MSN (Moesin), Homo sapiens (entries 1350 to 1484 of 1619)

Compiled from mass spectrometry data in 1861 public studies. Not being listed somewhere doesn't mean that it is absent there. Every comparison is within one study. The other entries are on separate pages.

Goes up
- subarachnoid hemorrhage vs control — cerebrospinal fluid from human patients — 1.4x (n=4)
- inflamed Crohn's disease vs non-IBD control — colon mucosa from surgical resections of humans — 1.5x (n=8)
- colorectal cancer vs adenoma — colorectal carcinoma tissue vs colorectal adenoma tissue — 1.7x (n=30)
- covalent PIN1 inhibitor CL41 vs DMSO — cultured human cells — 1.3x (n=2)
- active eosinophilic esophagitis vs controls without active disease — esophageal biopsies from people — 1.9x (n=15)
- eosinophilic esophagitis vs healthy control — esophageal epithelial biopsies from adults — 1.8x (n=10)
- cerebral amyloid angiopathy vs non-demented controls (Braak 0-3) — frontal cortex tissue homogenates from human donors — 1.7x (n=5)
- gefitinib-resistant HCC827/GR vs parental HCC827 — human HCC827 lung adenocarcinoma cells — 1.8x (n=3)
- ATP5MG-tFT expression vs no fusion protein — human HEK293 Flp-In T-REx cells — 1.6x (n=4)
- ATP5MG-tFT vs ILE-Deg-tFT expression — human HEK293 Flp-In T-REx cells — 2.5x (n=4)
- ATP5F1B knockout vs wild type — human HEK293 cells — 1.6x (n=3)
- TSPAN2 overexpression vs CD63 overexpression — extracellular vesicles from human HEK-293T cells — 1.8x (n=3)
- PRMT6 knockout vs none, both in JMJD5 knockout cells — human HepG2 cells — 2x (n=3)
- sodium butyrate (0.5 mM, 5 days) vs undifferentiated — human HL-60 clone 15 cells — 1.5x (n=4)
- sodium butyrate plus IL-5 (5 days) vs undifferentiated — human HL-60 clone 15 cells — 1.6x (n=4)
- PSTK knockout vs wild type, both treated with BSO — human HT-1080 cells — 1.7x (n=5)
- PHD2 and GSTP1 double knockout vs control — human HT29 colorectal cancer cells — 1.7x (n=3)
- 10 mM FAC with copper vs untreated — human Huh7 hepatoma cells — 1.5x (n=4)
- day 7 vs day 0 of differentiation — human imBMEP-A immortalized bone marrow erythroid progenitor cells — 1.5x (n=8)
- induced hepatocytes vs iPSCs, both control — induced hepatocytes differentiated from human iPSCs in culture vs human induced pluripotent stem cells — 2.2x (n=5)
- day 10 vs day 0 of neuronal differentiation — H9 human embryonic stem cells differentiating into induced neurons by NGN2 induction — 1.4x (n=2)
- day 12 vs day 0 of neuronal differentiation — H9 human embryonic stem cells differentiating into induced neurons by NGN2 induction — 1.6x (n=2)
- 9 days of differentiation vs undifferentiated iPSCs — human iPSC-derived NGN2-induced glial-free excitatory neurons (igNeurons) differentiated from iPSCs — 1.8x (n=3)
- Crohn's disease vs healthy control — intestinal biopsies (ileum or colon) from newly diagnosed, treatment-naive patients and healthy controls — 1.8x (n=67)
- iPSC-derived endothelial cells (day 21) vs undifferentiated iPSCs — human iPSC-derived endothelial cells vs human induced pluripotent stem cells — 5x (n=3)
- passage 0 vs day 17 of differentiation — human induced pluripotent stem cells differentiated into keratinocytes in culture — 1.8x (n=5)
- MYLIP knockdown vs non-targeting control — lysosomes isolated by Lyso-IP from human K562 CRISPRi cells (total lysosomal extract) — 1.3x (n=3)
- lymphocyte-rich hepatocellular carcinoma vs adjacent normal tissue — formalin-fixed paraffin-embedded liver tissue from patients with hepatocellular carcinoma — 1.8x (n=13)
- severe alcohol-related hepatitis vs healthy liver — RIPA-soluble protein fraction of human liver tissue — 2.5x (n=11)
- alcohol-related cirrhosis vs healthy liver — RIPA-soluble protein fraction of human liver tissue — 1.5x (n=11)
- severe alcohol-related hepatitis vs healthy liver — RIPA-insoluble protein fraction of human liver tissue — 9.6x (n=11)
- severe alcohol-related hepatitis vs alcohol-related cirrhosis — RIPA-insoluble protein fraction of human liver tissue — 5.7x (n=11)
- TGF-β1 (10 days) vs untreated — human MCF10A cells — 1.9x (n=2)
- palbociclib (7 days) vs DMSO, in serum-containing medium — human MDA-MB-231 breast cancer cells — 1.4x (n=2)
- palbociclib (7 days) vs DMSO, serum-free medium for the last 24 h — human MDA-MB-231 breast cancer cells — 1.5x (n=3)
- palbociclib (7 days) vs DMSO — serum-free culture medium of human MDA-MB-231 breast cancer cells — 1.8x (n=3)
- MDA-MB-231 triple-negative breast cancer cells vs non-tumorigenic MCF-10A cells — human MDA-MB-231 breast cancer cells vs human MCF-10A breast epithelial cells — 1.7x (n=9)
- CPYPP (10 µM, 24 h) vs untreated — human MDA-MB-435 cells — 1.6x (n=2)
- PMA (96 h) vs untreated — human MO3.13 oligodendroglial cell line — 1.7x (n=3)
- neural progenitor cells vs pluripotent stem cells — neural progenitor cells differentiated from human induced pluripotent stem cells vs human induced pluripotent stem cells — 2x (n=6)
- day 120 vs day 40 in hSYN1::dTomato+ neurons — hSYN1::dTomato-positive cells FACS-sorted from telencephalic organoids grown from human H9 dual reporter stem cells — 1.4x (n=3)
- pancreatic ductal adenocarcinoma vs normal — formalin-fixed paraffin-embedded pancreas tissue from people — 2.9x (n=9)
- PC3 prostate cancer cells vs benign RWPE-1 cells, both in MEM — human PC3 prostate cancer cells vs human RWPE-1 benign prostate epithelial cells — 3.8x (n=3)
- erythrocytes vs circulating reticulocytes — human erythrocytes isolated from peripheral blood vs human circulating reticulocytes isolated from peripheral blood — 2.1x (n=4)
- day 8 vs day 0 of neuronal induction, 2D culture — human ReNcell neural stem cells differentiated into neurons — 1.8x (n=2)
- day 18 vs day 0 of neuronal induction, 2D culture — human ReNcell neural stem cells differentiated into neurons — 1.8x (n=2)
- 48 h after enzymatic dissociation vs undissociated monolayer — human induced pluripotent stem cell-derived retinal pigment epithelium monolayers — 1.4x (n=3)
- palbociclib alone (enlarged) vs palbociclib plus Torin1 for 6 days — human RPE1 cells arrested in G1 with palbociclib — 1.3x (n=3)
- primary ciliary dyskinesia vs cystic fibrosis before therapy — sputum of adults and adolescents — 1.6x (n=29)
- acidic pH 6.4 vs pH 7.4, both in hypoxia — human SW1222 colorectal cancer cells — 1.7x (n=3)
- SW620 vs SW480 cells — human SW620 colorectal adenocarcinoma cells vs human SW480 colorectal adenocarcinoma cells — 1.8x (n=3)
- BAP1 overexpression vs control, after syncytiotrophoblast differentiation — syncytiotrophoblasts differentiated in culture from human trophoblast stem cells — 1.9x (n=3)
- semantic dementia vs non-demented controls — laser-microdissected grey matter of temporal cortex from human post-mortem brain — 2.9x (n=22)
- early-onset Alzheimer's disease vs age-matched cognitively unimpaired younger controls — post-mortem middle temporal lobe grey matter from human donors — 2.5x (n=11)
- late-onset Alzheimer's disease vs age-matched cognitively unimpaired older controls — post-mortem middle temporal lobe grey matter from human donors — 2x (n=31)
- TNF plus cycloheximide (4 h) vs before treatment — culture supernatant of human THP-1 cells — 2.4x (n=4)
- TNF plus cycloheximide (24 h) vs before treatment — culture supernatant of human THP-1 cells — 2.4x (n=4)
- U266 EVs vs MM.1s EVs — extracellular vesicles from human U266 multiple myeloma cells vs extracellular vesicles from human MM.1s multiple myeloma cells — 2.8x (n=3)
- reconditioning with whole blood vs decellularized — tissue-engineered human veins — 1.7x (n=15)
- MS chronic inactive lesion vs control white matter — laser-microdissected formalin-fixed post-mortem human brain tissue — 3.5x (n=3)

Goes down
- 22Rv1 prostate cancer cells vs benign RWPE-1 cells, both in MEM — human 22Rv1 prostate cancer cells vs human RWPE-1 benign prostate epithelial cells — 4.2x (n=3)
- adrenocortical tumour vs normal adrenal tissue — adrenal gland tissue from children — 2.5x (n=32)
- HIV-1 and SARS-CoV-2 co-infection vs mock — primary human brain astrocytes cultured from healthy cortical tissue — 1.5x (n=3)
- EBV infection (2 days) vs uninfected — primary B cells isolated from human peripheral blood and cultured — 1.3x (n=3)
- EBV infection (4 days) vs uninfected — primary B cells isolated from human peripheral blood and cultured — 2x (n=3)
- EBV infection (7 days) vs uninfected — primary B cells isolated from human peripheral blood and cultured — 2x (n=3)
- EBV infection (14 days) vs uninfected — primary B cells isolated from human peripheral blood and cultured — 2x (n=3)
- EBV infection (28 days) vs uninfected — primary B cells isolated from human peripheral blood and cultured — 2x (n=3)
- adipogenic differentiation (14 days) vs undifferentiated — human bone marrow-derived mesenchymal stromal cells expanded in culture — 1.8x (n=5)
- bone marrow (immature) reticulocytes vs circulating reticulocytes — human bone marrow reticulocytes vs human circulating reticulocytes isolated from peripheral blood — 1.6x (n=4)
- differentiated cells vs stem cells — differentiated epithelial cells of human colon organoids grown in vitro vs stem cells of human colon organoids grown in vitro — 4.1x (n=3)
- goblet cells vs stem cells — goblet cells of human colon organoids grown in vitro vs stem cells of human colon organoids grown in vitro — 5.5x (n=3)
- neurons vs neural progenitor cells — cortical neurons differentiated from human induced pluripotent stem cells vs neural progenitor cells differentiated from human induced pluripotent stem cells — 4.3x (n=6)
- cortical organoids (BrainPhys medium) vs undifferentiated iPSCs — 10-week cortical organoids differentiated from human induced pluripotent stem cells vs human induced pluripotent stem cells (UCLiOO017-A-1 line) — 2.8x (n=3)
- 60 days of differentiation vs undifferentiated stem cells — human neocortex-derived neuroepithelial stem cell cultures — 1.8x (n=3)
- rosiglitazone vs solvent control — adipocytes differentiated in culture from stromal vascular fraction cells of human subcutaneous adipose tissue — 1.8x (n=7)
- V8 protease (24 h) vs vehicle control — culture medium of human HaCaT keratinocytes — 7.2x (n=5)
- NDUFA8 knockout vs wild type — human HEK293T cells — 1.8x (n=3)
- cysteine-free medium vs complete medium (24 h) — human HEK293T cells — 2.2x (n=4)
- MG132 vs DMSO in cysteine-free medium — human HEK293T cells — 2.2x (n=4)
- MLN4924 vs DMSO in cysteine-free medium — human HEK293T cells — 2.6x (n=4)
- day 11 vs day 7 of culture — human hematopoietic stem cells cultured ex vivo — 1.8x (n=4)
- day 20 of HC3X differentiation vs day 0 undifferentiated — human induced pluripotent stem cells undergoing hepatogenic differentiation — 2.5x (n=4)
- HCMV infection (72 h) vs mock, in wild-type cells — human HFF-1 foreskin fibroblasts — 1.6x (n=4)
- miR-940 overexpression vs control pre-miR transfection — human HT-1080 fibrosarcoma cells — 1.8x (n=4)
- day 14 of neuronal induction vs undifferentiated iPSCs — human iPSC-derived cells carrying doxycycline-inducible NGN2, cultured feeder-free — 2.4x (n=3)
- iPSC 201B7 vs parental dermal fibroblasts — human induced pluripotent stem cells 201B7 vs human dermal fibroblasts HDF1388 in culture — 1.8x (n=3)
- JC polyomavirus infection (day 14) vs mock infection — small extracellular vesicles from the supernatant of human iPSC-derived astrocytes — 1.5x (n=4)
- JC polyomavirus infection (day 21) vs mock infection — small extracellular vesicles from the supernatant of human iPSC-derived astrocytes — 1.7x (n=4)
- day 17 of differentiation vs day 0 — human induced pluripotent stem cells differentiated into keratinocytes in culture — 1.6x (n=5)
- day 14 of neuronal differentiation vs undifferentiated iPSCs — human KOLF2.1J iPSCs differentiated into neurons in culture — 2.1x (n=5)
- day 21 of neuronal differentiation vs undifferentiated iPSCs — human KOLF2.1J iPSCs differentiated into neurons in culture — 3.6x (n=5)
- day 28 of neuronal differentiation vs undifferentiated iPSCs — human KOLF2.1J iPSCs differentiated into neurons in culture — 3.6x (n=5)
- day 7 of differentiation vs day 0 iPSCs — human Ff-I01 iPSCs differentiated into hepatocyte-like cells in 2D culture — 2.2x (n=3)
- day 9 of differentiation vs day 0 iPSCs — human Ff-I01 iPSCs differentiated into hepatocyte-like cells in 2D culture — 1.5x (n=3)
- day 11 of differentiation vs day 0 iPSCs — human Ff-I01 iPSCs differentiated into hepatocyte-like cells in 2D culture — 1.7x (n=3)
- day 13 of differentiation vs day 0 iPSCs — human Ff-I01 iPSCs differentiated into hepatocyte-like cells in 2D culture — 1.7x (n=3); this study has 2 more such comparisons
- chronic BRAF-inhibitor resistant vs parental, both DMSO-treated — human K029A melanoma cells — 1.5x (n=3)
- ATP6V1E1 knockdown vs non-targeting control — lysosomes isolated by Lyso-IP from human K562 CRISPRi cells (total lysosomal extract) — 1.5x (n=3)
- imatinib-resistant ImR vs parental K562, both drug-free — human K562 chronic myeloid leukemia cells and their imatinib-resistant derivative ImR — 1.8x (n=4)
- chromophobe renal cell carcinoma tumour vs adjacent healthy kidney tissue — adjacent non-tumour kidney tissue from patients with chromophobe renal cell carcinoma — 3.1x (n=10)
- differentiation day 3 (72 h) vs proliferating myoblasts (day -1) — immortalized human KM155C25 skeletal muscle satellite cells — 1.7x (n=3)
- differentiation day 4 (96 h) vs proliferating myoblasts (day -1) — immortalized human KM155C25 skeletal muscle satellite cells — 1.9x (n=3)
- RUNX1 depletion vs control — RNA-crosslinked protein interphase (OOPS) from human KU812 cells — 1.4x (n=3)
- LNCaP prostate cancer cells vs benign RWPE-1 cells, both in MEM — human LNCaP prostate cancer cells vs human RWPE-1 benign prostate epithelial cells — 2.4x (n=3)
- lung adenocarcinoma vs matched adjacent normal lung — surgically resected lung tissue from lung adenocarcinoma patients — 2.1x (n=22)
- lung tumor vs normal tumor-adjacent tissue — lung tissue of non-small cell lung cancer patients — 1.7x (n=25)
- fibrotic uninvolved airways vs non-fibrotic control airways — airway cells laser-microdissected from human lung tissue sections — 2x (n=6)
- fibrotic honeycomb airways vs non-fibrotic control airways — airway cells laser-microdissected from human lung tissue sections — 2.2x (n=6)
- large cell neuroendocrine carcinoma vs adenocarcinoma — early-stage non-small cell lung cancer tumours — 1.4x (n=10)
- doxycycline-induced expanded PABPN1 (Ala16) vs vehicle — soluble nuclear fraction of human MB135 myoblasts with inducible PABPN1 Ala16 — 1.6x (n=3)
- 100 nM crenolanib vs DMSO control — extracellular vesicles secreted by human MOLM-14 acute myeloid leukemia cells — 2.5x (n=3)
- 10 nM crenolanib plus 50 nM HPI-1 vs DMSO control — extracellular vesicles secreted by human MOLM-14 acute myeloid leukemia cells — 2x (n=3)
- DNMT3L knockout vs wild type — chromatin-enriched fraction of human H9 naive pluripotent stem cells — 3.2x (n=3)
- severe COVID-19 vs healthy — cytosol of blood neutrophils from people — 2x (n=4)
- critical COVID-19 vs healthy — cytosol of blood neutrophils from people — 2.3x (n=4)
- day 59 duct-like organoids vs day 13 pancreatic progenitors — pancreatic cells differentiated in vitro from human embryonic stem cell line HUES8 — 1.6x (n=3)
- 5 uM brequinar (24 h) vs DMSO — human PaTu-8902 pancreatic cancer cells — 1.4x (n=3)
- 500 nM brequinar (7 days) vs DMSO — human PaTu-8902 pancreatic cancer cells — 2x (n=3)
- 5 uM brequinar (7 days) vs DMSO — human PaTu-8902 pancreatic cancer cells — 1.9x (n=3)
- long-term zinc treatment vs untreated — human PC-3 prostate cancer cells — 1.6x (n=3)
- blood frozen at -80 °C for 21 days vs fresh, ghosts — hemoglobin-depleted erythrocyte ghosts from human donor blood — 9.4x (n=3)
- blood frozen at -80 °C for 21 days vs fresh, extruded vesicles — erythrocyte membrane vesicles extruded from ghosts of human donor erythrocytes — 13x (n=3)
- blood frozen at -80 °C for 21 days vs fresh, ultracentrifuged vesicles — erythrocyte membrane vesicles from human donor erythrocytes, purified by ultracentrifugation on a citrate cushion — 8.7x (n=3)
- rosiglitazone vs DMSO (8 days) — in vitro differentiated human SGBS adipocytes — 1.6x (n=3)
- differentiation for 10 days vs undifferentiated, wild type — human SH-SY5Y neuroblastoma cells — 7.6x (n=3)
- synovial sarcoma vs undifferentiated pleomorphic sarcoma — formalin-fixed paraffin-embedded soft tissue sarcoma tumours from patients — 2.8x (n=8)
- oxaliplatin vs untreated, both with scramble siRNA — human SW620 colorectal cancer cells — 2.1x (n=3)
- oxaliplatin vs untreated, both with OGT knockdown — human SW620 colorectal cancer cells — 1.9x (n=3)
- chronic vs acute stimulation at day 8 — in vitro stimulated primary human T cells — 1.7x (n=3)
- recipients 1 year after transplantation vs donors before transplantation — urine of people in living kidney transplantation — 1.9x (n=4)

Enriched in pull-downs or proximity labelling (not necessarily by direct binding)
- CAR-BirA BioID vs control construct — streptavidin pull-downs from human 16HBE bronchial epithelial cells — 15x (n=4)
- FLAG-AK2 pull-down vs empty vector pull-down, both SDA crosslinked in cells — anti-FLAG pull-downs from human 293 cells transfected with FLAG-AK2 vs anti-FLAG pull-downs from human 293 cells transfected with empty vector — 3.7x (n=3)
- GST-Spike tail (1237-1273) pull-down vs GST alone — glutathione-Sepharose pull-downs from human 293T cell lysate — 69x (n=3)
- GST-Spike distal tail (1255-1273) pull-down vs GST alone — glutathione-Sepharose pull-downs from human 293T cell lysate — 100x (n=3)